== Gallus gallus STK4 (Serine/threonine-protein kinase 4) [Q5ZJK4] ==

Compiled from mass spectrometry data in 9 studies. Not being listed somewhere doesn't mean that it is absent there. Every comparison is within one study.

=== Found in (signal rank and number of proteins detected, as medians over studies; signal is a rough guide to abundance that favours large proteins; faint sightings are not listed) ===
  bursa of Fabricius (Gallus gallus with Reticuloendotheliosis virus) — #520 of 5600 (1 study)
  DT40 cells — #930 of 5100 (2 studies, 670 to 1200)
  DF-1 cells — #1500 of 2800 (1 study)
  DF-1 cells (Gallus gallus with Infectious bursal disease virus) — #1600 of 2900 (1 study)
  midbrain — #2800 of 5800 (1 study)
  liver — #3000 of 5300 (1 study)

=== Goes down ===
  day 6 vs day 1 of chondrogenic culture — chondrogenic micromass cultures from chicken embryonic limb bud chondroprogenitor cells — 2.3x (n=3)

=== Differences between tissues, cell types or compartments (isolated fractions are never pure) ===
  migrasomes (collagen) vs cell body — Gallus gallus embryo cells — 1.7x lower (n=3)

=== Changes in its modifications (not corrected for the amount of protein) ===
  S319 phosphorylation (F1P4Y3): diapause (cold storage at 16 °C for about a week) vs fresh — chicken embryos (blastoderm) — 1.4x higher (n=3)
  S319 phosphorylation (F1P4Y3): 4 h incubation at 37.8 °C vs diapause — chicken embryos (blastoderm) — 1.3x lower (n=3)